Title: Bacillus subtilis oppC – Oligopeptide transport system permease protein OppC [P24139]

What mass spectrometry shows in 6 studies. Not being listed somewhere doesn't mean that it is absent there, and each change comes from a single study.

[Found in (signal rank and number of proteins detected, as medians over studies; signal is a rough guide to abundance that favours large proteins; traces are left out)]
pellicle biofilm | rank 1000 of 2500 (1 study)
spores | rank 800 of 1300 (1 study)
cultured cells | rank 1100 of 1700 (3 studies, 710 to 1100)

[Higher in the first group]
3% ethanol (60 min) vs untreated, in stressosome deletion strain [Bacillus subtilis PY79 cells with clean deletion of rsbRA-rsbS and all other stressosome components]: 1.5x (n=3)

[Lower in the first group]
3% ethanol (60 min) vs untreated, in rsbRA/rsbS stop-codon strain [Bacillus subtilis PY79 cells with stop codons in rsbRA and rsbS and deletion of other stressosome components]: quantified only in Stop untreated (n=3)
15 min at 54 °C vs before heat shock, wild type [Bacillus subtilis cultures grown in LB medium at 37 °C]: 3.2x (n=3)